Arabidopsis thaliana PER59 Peroxidase 59 [Q39034]

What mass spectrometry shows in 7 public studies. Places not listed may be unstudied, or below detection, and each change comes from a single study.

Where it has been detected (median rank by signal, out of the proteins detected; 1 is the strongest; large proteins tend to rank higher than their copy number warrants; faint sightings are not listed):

- root: no. 1100 of 4700 (2 studies, 470 to 1700)
- seedling: no. 3300 of 5500 (2 studies, 3200 to 3400)

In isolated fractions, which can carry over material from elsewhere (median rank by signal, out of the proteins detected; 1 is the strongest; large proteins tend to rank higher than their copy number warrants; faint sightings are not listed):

- rosette, apoplast: no. 16 of 780 (1 study)

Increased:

- cold acclimation vs non-acclimated, in apoplastic cell wall-associated proteins extracted with CaCl2 from rosettes of Arabidopsis thaliana accession Col-0: 7.1x (n=4)
- nitrogen starvation vs control with nitrogen, in Arabidopsis thaliana Col-0 plants: 1.7x (n=4)
- nitrogen starvation vs control with nitrogen, in atg5 knockout, in Arabidopsis thaliana plants: 1.7x (n=4)

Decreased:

- lon1-1 mutant vs wild type Col-0, in 8-day-old dark-grown seedlings of Arabidopsis thaliana: 5.7x (n=3)

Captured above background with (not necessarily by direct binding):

- AHA-labelled click enrichment vs no-AHA control, in click-enriched newly synthesized proteins from Arabidopsis thaliana seedlings: 4.3x (n=4)